SMARCC2, SWI/SNF related, matrix associated, actin dependent regulator of chromatin subfamily c member 2, Macaca fascicularis

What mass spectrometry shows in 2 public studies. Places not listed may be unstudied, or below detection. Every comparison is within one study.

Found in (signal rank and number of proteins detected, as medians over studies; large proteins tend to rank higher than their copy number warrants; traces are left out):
- spinal cord	no. 3100 of 5200 (1 study)
- cerebral cortex	no. 3300 of 5300 (1 study)
- liver	no. 3000 of 4300 (1 study)